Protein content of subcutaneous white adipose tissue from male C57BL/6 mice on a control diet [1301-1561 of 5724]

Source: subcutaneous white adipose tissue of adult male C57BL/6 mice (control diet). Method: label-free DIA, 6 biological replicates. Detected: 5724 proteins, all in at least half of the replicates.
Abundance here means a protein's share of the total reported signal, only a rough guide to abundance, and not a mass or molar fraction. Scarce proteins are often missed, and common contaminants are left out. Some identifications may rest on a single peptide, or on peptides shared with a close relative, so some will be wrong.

Rank,Gene,Protein id,Protein name,Share (ppm),Seen in
1301,Sult1e1,P49891,Sulfotransferase 1E1,90,6/6
1302,Suox,Q8R086,"Sulfite oxidase, mitochondrial",90,6/6
1303,Atp6v1g1,Q9CR51,V-type proton ATPase subunit G 1,90,6/6
1304,Arl3,Q9WUL7,ADP-ribosylation factor-like protein 3,90,6/6
1305,Lnpep,Q8C129,Leucyl-cystinyl aminopeptidase,89,6/6
1306,Adsl,P54822,Adenylosuccinate lyase,89,6/6
1307,Cspg4,Q8VHY0,Chondroitin sulfate proteoglycan 4,89,6/6
1308,Bckdhb,Q6P3A8,"2-oxoisovalerate dehydrogenase subunit beta, mitochondrial",89,6/6
1309,Lmod1,Q8BVA4,Leiomodin-1,89,6/6
1310,Snrpb/Snrpn,P27048,Small nuclear ribonucleoprotein-associated protein B,89,6/6
1311,Nup50,Q9JIH2,Nuclear pore complex protein Nup50,89,5/6
1312,Preb,Q9WUQ2,Guanine nucleotide-exchange factor SEC12,89,6/6
1313,Abce1,P61222,ATP-binding cassette sub-family E member 1,89,6/6
1314,Man2b1,O09159,Lysosomal alpha-mannosidase,89,6/6
1315,Mapre1,Q61166,Microtubule-associated protein RP/EB family member 1,89,6/6
1316,Atp5pb,Q9CQQ7,"ATP synthase peripheral stalk subunit b, mitochondrial",89,6/6
1317,Hdac5,Q9Z2V6,Histone deacetylase 5,89,5/6
1318,Pgp,Q8CHP8,Glycerol-3-phosphate phosphatase,88,6/6
1319,Lyz2,P08905,Lysozyme C-2,88,6/6
1320,Phlda3,Q9WV95,Pleckstrin homology-like domain family A member 3,88,6/6
1321,Lig1,P37913,DNA ligase 1,88,3/6
1322,Hip1,Q8VD75,Huntingtin-interacting protein 1,88,6/6
1323,Tpd52l2,Q9CYZ2,Tumor protein D54,88,6/6
1324,Grpel1,Q99LP6,"GrpE protein homolog 1, mitochondrial",88,6/6
1325,Ctss,O70370,Cathepsin S,88,6/6
1326,Galnt2,Q6PB93,Polypeptide N-acetylgalactosaminyltransferase 2,88,6/6
1327,Rap2a,Q80ZJ1,Ras-related protein Rap-2a,87,6/6
1328,Colgalt1,Q8K297,Procollagen galactosyltransferase 1,87,6/6
1329,Fkbp9,Q9Z247,Peptidyl-prolyl cis-trans isomerase FKBP9,87,6/6
1330,Gspt1,Q8R050,Eukaryotic peptide chain release factor GTP-binding subunit ERF3A,87,6/6
1331,Cd5l,Q9QWK4,CD5 antigen-like,87,6/6
1332,Slc25a35,Q5SWT3,Solute carrier family 25 member 35,87,6/6
1333,Nap1l4,Q78ZA7,Nucleosome assembly protein 1-like 4,87,6/6
1334,Necap2,Q9D1J1,Adaptin ear-binding coat-associated protein 2,87,6/6
1335,Copb1,Q9JIF7,Coatomer subunit beta,87,6/6
1336,Glrx,Q9QUH0,Glutaredoxin-1,87,6/6
1337,Eps15,P42567,Epidermal growth factor receptor substrate 15,87,6/6
1338,Apoo,Q9DCZ4,MICOS complex subunit Mic26,87,6/6
1339,Dglucy,Q8BH86,"D-glutamate cyclase, mitochondrial",87,6/6
1340,Thop1,Q8C1A5,Thimet oligopeptidase,87,6/6
1341,Ehd3,Q9QXY6,EH domain-containing protein 3,87,6/6
1342,Cpb2,Q9JHH6,Carboxypeptidase B2,86,6/6
1343,Ifi35,Q9D8C4,Interferon-induced 35 kDa protein homolog,86,6/6
1344,P04945,P04945,Ig kappa chain V-VI region NQ2-6.1,86,6/6
1345,Rab8b,P61028,Ras-related protein Rab-8B,86,6/6
1346,Fubp1,Q91WJ8,Far upstream element-binding protein 1,86,6/6
1347,Hras,Q61411,GTPase HRas,86,6/6
1348,Bcs1l,Q9CZP5,Mitochondrial chaperone BCS1,86,6/6
1349,Dpm1,O70152,Dolichol-phosphate mannosyltransferase subunit 1,86,6/6
1350,Atp6v1h,Q8BVE3,V-type proton ATPase subunit H,86,6/6
1351,Fus,P56959,RNA-binding protein FUS,86,6/6
1352,Tnnt3,Q9QZ47,"Troponin T, fast skeletal muscle",85,5/6
1353,Tmsb4x,P20065,Thymosin beta-4,85,6/6
1354,Hdgfl2,Q3UMU9,Hepatoma-derived growth factor-related protein 2,85,6/6
1355,Ndufs7,Q9DC70,"NADH dehydrogenase [ubiquinone] iron-sulfur protein 7, mitochondrial",85,6/6
1356,Tmed5,Q9CXE7,Transmembrane emp24 domain-containing protein 5,85,6/6
1357,Atad3a,Q925I1,ATPase family AAA domain-containing protein 3A,85,6/6
1358,Fam3c,Q91VU0,Protein FAM3C,85,6/6
1359,Npl,Q9DCJ9,N-acetylneuraminate lyase,85,6/6
1360,Map2k1,P31938,Dual specificity mitogen-activated protein kinase kinase 1,85,6/6
1361,Atp6v0a1,Q9Z1G4,V-type proton ATPase 116 kDa subunit a 1,85,6/6
1362,Scamp2,Q9ERN0,Secretory carrier-associated membrane protein 2,85,6/6
1363,Gstk1,Q9DCM2,Glutathione S-transferase kappa 1,85,6/6
1364,Ptpn6,P29351,Tyrosine-protein phosphatase non-receptor type 6,84,6/6
1365,Plaa,P27612,Phospholipase A-2-activating protein,84,6/6
1366,Tom1,O88746,Target of Myb1 membrane trafficking protein,84,6/6
1367,Mrtfb,P59759,Myocardin-related transcription factor B,84,6/6
1368,Acta1,P68134,"Actin, alpha skeletal muscle",84,6/6
1369,Rars1,Q9D0I9,"Arginine--tRNA ligase, cytoplasmic",84,6/6
1370,Vps29,Q9QZ88,Vacuolar protein sorting-associated protein 29,84,6/6
1371,Atp5mj,P56379,"ATP synthase F(0) complex subunit j, mitochondrial",84,6/6
1372,Gamt,O35969,Guanidinoacetate N-methyltransferase,84,6/6
1373,Gpx7,Q99LJ6,Glutathione peroxidase 7,84,6/6
1374,Lamp2,P17047,Lysosome-associated membrane glycoprotein 2,84,6/6
1375,Aspa,Q8R3P0,Aspartoacylase,84,6/6
1376,Apoc1,P34928,Apolipoprotein C-I,83,6/6
1377,Rap1a,P62835,Ras-related protein Rap-1A,83,6/6
1378,Dennd1c,Q8CFK6,DENN domain-containing protein 1C,83,3/6
1379,Cyp2f2,P33267,Cytochrome P450 2F2,83,6/6
1380,Smarca2,Q6DIC0,SWI/SNF-related matrix-associated actin-dependent regulator of chromatin subfamily A member 2,83,6/6
1381,Ttn,A2ASS6,Titin,83,6/6
1382,Nudt5,Q9JKX6,ADP-sugar pyrophosphatase,83,6/6
1383,Il1rap,Q61730,Interleukin-1 receptor accessory protein,83,6/6
1384,Parva,Q9EPC1,Alpha-parvin,82,6/6
1385,Cct6a,P80317,T-complex protein 1 subunit zeta,82,6/6
1386,Bcl2l13,P59017,Bcl-2-like protein 13,82,6/6
1387,Tlr13,Q6R5N8,Toll-like receptor 13,82,6/6
1388,Mup3,P04939,Major urinary protein 3,82,6/6
1389,Stim1,P70302,Stromal interaction molecule 1,82,6/6
1390,Eif3i,Q9QZD9,Eukaryotic translation initiation factor 3 subunit I,82,6/6
1391,Folr2,Q05685,Folate receptor beta,82,6/6
1392,Napg,Q9CWZ7,Gamma-soluble NSF attachment protein,82,6/6
1393,Pfn2,Q9JJV2,Profilin-2,82,6/6
1394,Rps27,Q6ZWU9,Small ribosomal subunit protein eS27,82,6/6
1395,Psmd3,P14685,26S proteasome non-ATPase regulatory subunit 3,82,6/6
1396,Ass1,P16460,Argininosuccinate synthase,81,6/6
1397,Upf1,Q9EPU0,Regulator of nonsense transcripts 1,81,6/6
1398,Actr2,P61161,Actin-related protein 2,81,6/6
1399,Npepl1,Q6NSR8,Probable aminopeptidase NPEPL1,81,6/6
1400,Pdcd6,P12815,Programmed cell death protein 6,81,6/6
1401,Parp3,Q3ULW8,Protein mono-ADP-ribosyltransferase PARP3,81,6/6
1402,Cops2,P61202,COP9 signalosome complex subunit 2,81,6/6
1403,Acot7,Q91V12,Cytosolic acyl coenzyme A thioester hydrolase,81,6/6
1404,F12,Q80YC5,Coagulation factor XII,81,6/6
1405,Iars1,Q8BU30,"Isoleucine--tRNA ligase, cytoplasmic",81,6/6
1406,Hmgcl,P38060,"Hydroxymethylglutaryl-CoA lyase, mitochondrial",81,6/6
1407,Tubb2a,Q7TMM9,Tubulin beta-2A chain,81,6/6
1408,Csf1r,P09581,Macrophage colony-stimulating factor 1 receptor,80,6/6
1409,Tm9sf3,Q9ET30,Transmembrane 9 superfamily member 3,80,6/6
1410,Trappc3,O55013,Trafficking protein particle complex subunit 3,80,6/6
1411,A2m,Q6GQT1,Alpha-2-macroglobulin-P,80,6/6
1412,Nudt6,Q8CH40,Nucleoside diphosphate-linked moiety X motif 6,80,6/6
1413,Abracl,Q4KML4,Costars family protein ABRACL,80,6/6
1414,Rcn3,Q8BH97,Reticulocalbin-3,80,6/6
1415,Nucb2,P81117,Nucleobindin-2,80,6/6
1416,Atp2b1,G5E829,Plasma membrane calcium-transporting ATPase 1,80,6/6
1417,Efr3a,Q8BG67,Protein EFR3 homolog A,80,6/6
1418,C1qa,P98086,Complement C1q subcomponent subunit A,79,6/6
1419,Htra2,Q9JIY5,"Serine protease HTRA2, mitochondrial",79,6/6
1420,Dgat1,Q9Z2A7,Diacylglycerol O-acyltransferase 1,79,6/6
1421,Snx6,Q6P8X1,Sorting nexin-6,79,6/6
1422,Grn,P28798,Progranulin,79,6/6
1423,Rpe,Q8VEE0,Ribulose-phosphate 3-epimerase,79,6/6
1424,Gpat3,Q8C0N2,Glycerol-3-phosphate acyltransferase 3,79,6/6
1425,Fitm2,P59266,Acyl-coenzyme A diphosphatase FITM2,78,6/6
1426,Fis1,Q9CQ92,Mitochondrial fission 1 protein,78,6/6
1427,Mpc2,Q9D023,Mitochondrial pyruvate carrier 2,78,6/6
1428,F10,O88947,Coagulation factor X,78,6/6
1429,Papss2,O88428,Bifunctional 3'-phosphoadenosine 5'-phosphosulfate synthase 2,78,6/6
1430,Ssr1,Q9CY50,Translocon-associated protein subunit alpha,78,6/6
1431,Hdhd2,Q3UGR5,Haloacid dehalogenase-like hydrolase domain-containing protein 2,78,6/6
1432,Csrp1,P97315,Cysteine and glycine-rich protein 1,78,6/6
1433,Lsm7,Q9CQQ8,U6 snRNA-associated Sm-like protein LSm7,78,6/6
1434,Arl6ip5,Q8R5J9,PRA1 family protein 3,78,6/6
1435,Col18a1,P39061,Collagen alpha-1(XVIII) chain,78,6/6
1436,Cyrib,Q921M7,CYFIP-related Rac1 interactor B,78,6/6
1437,Fscn1,Q61553,Fascin,77,6/6
1438,Gmds,Q8K0C9,"GDP-mannose 4,6 dehydratase",77,6/6
1439,Chchd3,Q9CRB9,MICOS complex subunit Mic19,77,6/6
1440,Bag6,Q9Z1R2,Large proline-rich protein BAG6,77,6/6
1441,Serbp1,Q9CY58,SERPINE1 mRNA-binding protein 1,77,6/6
1442,Lamtor1,Q9CQ22,Ragulator complex protein LAMTOR1,77,6/6
1443,Lifr,P42703,Leukemia inhibitory factor receptor,77,6/6
1444,S100a13,P97352,Protein S100-A13,77,6/6
1445,Ctbp1,O88712,C-terminal-binding protein 1,77,6/6
1446,Ndufs5,Q99LY9,NADH dehydrogenase [ubiquinone] iron-sulfur protein 5,77,6/6
1447,Camk2d,Q6PHZ2,Calcium/calmodulin-dependent protein kinase type II subunit delta,77,6/6
1448,Ryr1,E9PZQ0,Ryanodine receptor 1,77,6/6
1449,Itfg2,Q91WI7,KICSTOR complex protein ITFG2,77,6/6
1450,Uqcrh,P99028,"Cytochrome b-c1 complex subunit 6, mitochondrial",77,6/6
1451,Rpl9,P51410,Large ribosomal subunit protein uL6,77,6/6
1452,Map1lc3b,Q9CQV6,Microtubule-associated protein 1 light chain 3 beta,77,6/6
1453,P01638,P01638,Ig kappa chain V-V region L6,76,6/6
1454,Lonp1,Q8CGK3,"Lon protease homolog, mitochondrial",76,6/6
1455,Tppp3,Q9CRB6,Tubulin polymerization-promoting protein family member 3,76,6/6
1456,Lims1,Q99JW4,LIM and senescent cell antigen-like-containing domain protein 1,76,6/6
1457,Col5a2,Q3U962,Collagen alpha-2(V) chain,76,6/6
1458,Ei24,Q61070,Etoposide-induced protein 2.4,76,6/6
1459,Atg3,Q9CPX6,Ubiquitin-like-conjugating enzyme ATG3,76,6/6
1460,Lima1,Q9ERG0,LIM domain and actin-binding protein 1,76,6/6
1461,Eml2,Q7TNG5,Echinoderm microtubule-associated protein-like 2,76,6/6
1462,Hnmt,Q91VF2,Histamine N-methyltransferase,75,6/6
1463,Ybx1,P62960,Y-box-binding protein 1,75,6/6
1464,Cops4,O88544,COP9 signalosome complex subunit 4,75,6/6
1465,Kars1,Q99MN1,Lysine--tRNA ligase,75,6/6
1466,Spcs2,Q9CYN2,Signal peptidase complex subunit 2,75,6/6
1467,Magt1,Q9CQY5,Dolichyl-diphosphooligosaccharide--protein glycosyltransferase subunit MAGT1,75,6/6
1468,Podn,Q7TQ62,Podocan,75,6/6
1469,Set,Q9EQU5,Protein SET,75,6/6
1470,Czib,Q8BHG2,CXXC motif containing zinc binding protein,75,6/6
1471,Psmc5,P62196,26S proteasome regulatory subunit 8,75,6/6
1472,Hagh,Q99KB8,"Hydroxyacylglutathione hydrolase, mitochondrial",75,6/6
1473,Serpina6,Q06770,Corticosteroid-binding globulin,75,6/6
1474,Hp1bp3,Q3TEA8,Heterochromatin protein 1-binding protein 3,75,6/6
1475,Nol3,Q9D1X0,Nucleolar protein 3,75,6/6
1476,Emc2,Q9CRD2,ER membrane protein complex subunit 2,75,6/6
1477,mt-Nd3,P03899,NADH-ubiquinone oxidoreductase chain 3,75,6/6
1478,Q8VE95,Q8VE95,UPF0598 protein C8orf82 homolog,75,6/6
1479,Cmpk2,Q3U5Q7,"UMP-CMP kinase 2, mitochondrial",75,6/6
1480,Snx9,Q91VH2,Sorting nexin-9,75,6/6
1481,Cisd1,Q91WS0,CDGSH iron-sulfur domain-containing protein 1,75,6/6
1482,Chchd2,Q9D1L0,Coiled-coil-helix-coiled-coil-helix domain-containing protein 2,74,6/6
1483,Aarsd1,Q3THG9,Alanyl-tRNA editing protein Aarsd1,74,6/6
1484,Mtx1,P47802,Metaxin-1,74,6/6
1485,Eea1,Q8BL66,Early endosome antigen 1,74,6/6
1486,Procr,Q64695,Endothelial protein C receptor,74,6/6
1487,Dstyk,Q6XUX1,Dual serine/threonine and tyrosine protein kinase,74,6/6
1488,Tnks1bp1,P58871,182 kDa tankyrase-1-binding protein,74,6/6
1489,Ergic1,Q9DC16,Endoplasmic reticulum-Golgi intermediate compartment protein 1,74,6/6
1490,Ndufa11,Q9D8B4,NADH dehydrogenase [ubiquinone] 1 alpha subcomplex subunit 11,74,6/6
1491,Dpp4,P28843,Dipeptidyl peptidase 4,74,6/6
1492,Ruvbl2,Q9WTM5,RuvB-like 2,74,6/6
1493,Ptx3,P48759,Pentraxin-related protein PTX3,74,3/6
1494,Cr1l,Q64735,Complement component receptor 1-like protein,73,6/6
1495,Rock2,P70336,Rho-associated protein kinase 2,73,6/6
1496,Eif3b,Q8JZQ9,Eukaryotic translation initiation factor 3 subunit B,73,6/6
1497,P01654,P01654,Ig kappa chain V-III region PC 2880/PC 1229,73,6/6
1498,C1qc,Q02105,Complement C1q subcomponent subunit C,73,6/6
1499,Igkc,P01837,Immunoglobulin kappa constant,73,6/6
1500,Apom,Q9Z1R3,Apolipoprotein M,73,6/6
1501,Vps41,Q5KU39,Vacuolar protein sorting-associated protein 41 homolog,73,6/6
1502,Itgam,P05555,Integrin alpha-M,73,6/6
1503,Sort1,Q6PHU5,Sortilin,73,6/6
1504,Naaa,Q9D7V9,N-acylethanolamine-hydrolyzing acid amidase,73,6/6
1505,C8b,Q8BH35,Complement component C8 beta chain,72,6/6
1506,Nipsnap1,O55125,Protein NipSnap homolog 1,72,6/6
1507,Basp1,Q91XV3,Brain acid soluble protein 1,72,6/6
1508,Aoc1,Q8JZQ5,Diamine oxidase [copper-containing],72,3/6
1509,Cops8,Q8VBV7,COP9 signalosome complex subunit 8,72,6/6
1510,Cdkal1,Q91WE6,Threonylcarbamoyladenosine tRNA methylthiotransferase,72,5/6
1511,Ipo7,Q9EPL8,Importin-7,72,6/6
1512,Slc22a3,Q9WTW5,Solute carrier family 22 member 3,72,6/6
1513,Prdx4,O08807,Peroxiredoxin-4,72,6/6
1514,Abcd3,P55096,ATP-binding cassette sub-family D member 3,72,6/6
1515,Atl2,Q6PA06,Atlastin-2,71,6/6
1516,Nudt3,Q9JI46,Diphosphoinositol polyphosphate phosphohydrolase 1,71,6/6
1517,Tubal3,Q3UX10,Tubulin alpha chain-like 3,71,6/6
1518,Coro7,Q9D2V7,Coronin-7,71,6/6
1519,Slc25a22,Q9D6M3,Mitochondrial glutamate carrier 1,71,6/6
1520,Fabp1,P12710,"Fatty acid-binding protein, liver",71,6/6
1521,Coq9,Q8K1Z0,"Ubiquinone biosynthesis protein COQ9, mitochondrial",71,6/6
1522,Acyp1,P56376,Acylphosphatase-1,71,6/6
1523,Ostc,Q78XF5,Oligosaccharyltransferase complex subunit OSTC,71,6/6
1524,Psmd2,Q8VDM4,26S proteasome non-ATPase regulatory subunit 2,71,6/6
1525,Prodh,Q9WU79,"Proline dehydrogenase 1, mitochondrial",71,6/6
1526,Gale,Q8R059,UDP-glucose 4-epimerase,71,6/6
1527,Rap2b,P61226,Ras-related protein Rap-2b,71,6/6
1528,Gphn,Q8BUV3,Gephyrin,71,6/6
1529,Arf5,P84084,ADP-ribosylation factor 5,70,6/6
1530,Erh,P84089,Enhancer of rudimentary homolog,70,6/6
1531,Poll,Q9QXE2,DNA polymerase lambda,70,5/6
1532,Pld4,Q8BG07,5'-3' exonuclease PLD4,70,6/6
1533,Abhd16a,Q9Z1Q2,Phosphatidylserine lipase ABHD16A,70,6/6
1534,Mlec,Q6ZQI3,Malectin,70,6/6
1535,Rbbp4,Q60972,Histone-binding protein RBBP4,70,6/6
1536,Mbl1,P39039,Mannose-binding protein A,70,6/6
1537,Afg1l,Q3V384,AFG1-like ATPase,70,6/6
1538,Atp5mk,Q78IK2,"ATP synthase F(0) complex subunit k, mitochondrial",70,6/6
1539,Pacsin2,Q9WVE8,Protein kinase C and casein kinase substrate in neurons protein 2,70,6/6
1540,Gnpda1,O88958,Glucosamine-6-phosphate deaminase 1,70,6/6
1541,Trim16,Q99PP9,Tripartite motif-containing protein 16,70,6/6
1542,Lrrn4cl,Q3TYX2,LRRN4 C-terminal-like protein,70,6/6
1543,Serpinb8,O08800,Serpin B8,70,6/6
1544,Lama2,Q60675,Laminin subunit alpha-2,70,6/6
1545,Ifi211,P0DOV1,Interferon-activable protein 211,69,6/6
1546,Ndufs4,Q9CXZ1,"NADH dehydrogenase [ubiquinone] iron-sulfur protein 4, mitochondrial",69,6/6
1547,Bag3,Q9JLV1,BAG family molecular chaperone regulator 3,69,6/6
1548,Adhfe1,Q8R0N6,"Hydroxyacid-oxoacid transhydrogenase, mitochondrial",69,6/6
1549,Slc10a1,O08705,Hepatic sodium/bile acid cotransporter,69,6/6
1550,Eif5,P59325,Eukaryotic translation initiation factor 5,69,6/6
1551,Sh3glb2,Q8R3V5,Endophilin-B2,69,6/6
1552,Ptges,Q9JM51,Prostaglandin E synthase,69,6/6
1553,Ndufa5,Q9CPP6,NADH dehydrogenase [ubiquinone] 1 alpha subcomplex subunit 5,69,6/6
1554,H2-Ab1,P14483,"H-2 class II histocompatibility antigen, A beta chain",69,6/6
1555,Acp6,Q8BP40,Lysophosphatidic acid phosphatase type 6,69,6/6
1556,Ms4a4d,Q99N05,Membrane-spanning 4-domains subfamily A member 4D,69,6/6
1557,Bola1,Q9D8S9,BolA-like protein 1,69,6/6
1558,Ap3m1,Q9JKC8,AP-3 complex subunit mu-1,69,6/6
1559,Dnm1,P39053,Dynamin-1,69,6/6
1560,Rab31,Q921E2,Ras-related protein Rab-31,69,6/6
1561,Lpin1,Q91ZP3,Phosphatidate phosphatase LPIN1,69,6/6